Uteroglobin (SCGB1A1) in Homo sapiens

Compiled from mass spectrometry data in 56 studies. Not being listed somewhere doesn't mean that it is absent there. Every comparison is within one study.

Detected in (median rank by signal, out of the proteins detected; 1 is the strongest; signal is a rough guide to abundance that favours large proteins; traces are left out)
air-liquid interface bronchial epithelial cultures (Homo sapiens with Rhinovirus C): no. 12 of 1900 (1 study)
bronchoalveolar lavage fluid (Homo sapiens with Severe acute respiratory syndrome coronavirus 2): no. 15 of 720 (1 study)
lung airway cells: no. 34 of 1500 (1 study)
bronchoalveolar lavage fluid: no. 58 of 1800 (5 studies, 13 to 2700)
sputum: no. 63 of 960 (5 studies, 34 to 100)
small airway: no. 160 of 2600 (1 study)
urine: no. 96 of 910 (10 studies, middle half 82 to 120)
honeycomb cyst airway: no. 260 of 3500 (1 study)
amniotic fluid: no. 230 of 1800 (1 study)
nasal epithelium ALI culture: no. 430 of 4300 (1 study)
nasal secretions: no. 250 of 1400 (1 study)
HaCaT cells: no. 430 of 2900 (4 studies, 150 to 1500)
lung: no. 470 of 3100 (5 studies, 310 to 1900)
saliva: no. 350 of 820 (3 studies, 260 to 450)
nasal epithelium ALI culture (Homo sapiens with Severe acute respiratory syndrome coronavirus 2): no. 880 of 4300 (1 study)
olfactory mucosa: no. 1100 of 3300 (1 study)
blood plasma: no. 640 of 1000 (2 studies, 540 to 740)
lung tumor: no. 1600 of 5300 (2 studies, 1300 to 1900)
bronchial epithelial cells: no. 1600 of 3700 (1 study)
fibroblastic foci: no. 1500 of 2700 (1 study)
keratinocytes: no. 2300 of 4300 (1 study)

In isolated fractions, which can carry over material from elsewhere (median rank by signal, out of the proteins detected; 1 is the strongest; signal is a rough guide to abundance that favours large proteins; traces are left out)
urine, light chain extract: no. 9 of 160 (1 study)
bronchial epithelial cells, apical secretome: no. 53 of 500 (1 study)
amniotic fluid, depleted of abundant proteins (Homo sapiens with Human cytomegalovirus): no. 160 of 960 (1 study)
blood plasma, perchloric acid-soluble fraction: no. 140 of 660 (1 study)
bronchoalveolar lavage fluid, depleted of abundant proteins: no. 180 of 1200 (2 studies, 16 to 350)
bronchial epithelial cells, mucus: no. 420 of 4000 (1 study)

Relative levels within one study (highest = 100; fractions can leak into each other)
SNU-387 cells 100, PH5CH-LTm cells 40, PH5CM-LTb1 cells 33

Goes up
about 31-33 weeks vs about 20 weeks of gestation [albumin-depleted amniotic fluid from pregnant women]: 3.4× (n=7)
about 31-33 weeks vs about 26 weeks of gestation [albumin-depleted amniotic fluid from pregnant women]: 2.5× (n=7)
primary ciliary dyskinesia vs cystic fibrosis before therapy [sputum of adults and adolescents]: 19× (n=29)
primary ciliary dyskinesia vs cystic fibrosis on elexacaftor/tezacaftor/ivacaftor therapy [sputum of adults and adolescents]: 6.3× (n=29)
ELX/TEZ/IVA treatment vs baseline before treatment [sputum of people with cystic fibrosis]: 15× (n=23)
CKD stage 3 vs healthy controls [urine of adult people]: 5.2× (n=6)
CKD stage 5 vs healthy controls [urine of adult people]: 9.9× (n=6)
CKD stage 5 vs CKD stage 1 [urine of adult people]: 4.3× (n=9)

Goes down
1 mM FAC vs untreated [human Huh7 hepatoma cells]: 1.9× (n=4)
10 mM FAC vs untreated [human Huh7 hepatoma cells]: 2.2× (n=4)
1 mM FAC with copper vs untreated [human Huh7 hepatoma cells]: 3.6× (n=4)
10 mM FAC with copper vs untreated [human Huh7 hepatoma cells]: 4× (n=4)
10 mM FAC with copper vs 10 mM FAC alone [human Huh7 hepatoma cells]: 1.7× (n=4)
lung adenocarcinoma vs matched adjacent normal lung [surgically resected lung tissue from lung adenocarcinoma patients]: 17× (n=22)